== NENF (Neudesin neurotrophic factor), Chlorocebus sabaeus [A0A0D9RS98] ==

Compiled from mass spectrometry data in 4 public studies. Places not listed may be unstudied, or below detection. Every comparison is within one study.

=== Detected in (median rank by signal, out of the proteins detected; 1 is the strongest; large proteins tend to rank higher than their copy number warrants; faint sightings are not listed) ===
COS-7 cells | no. 2500 of 7900 (1 study)
Vero E6 cells | no. 2300 of 6100 (1 study)
Vero E6 cells (Chlorocebus sabaeus with Severe acute respiratory syndrome coronavirus 2) | no. 2200 of 4400 (3 studies, 1000 to 2200)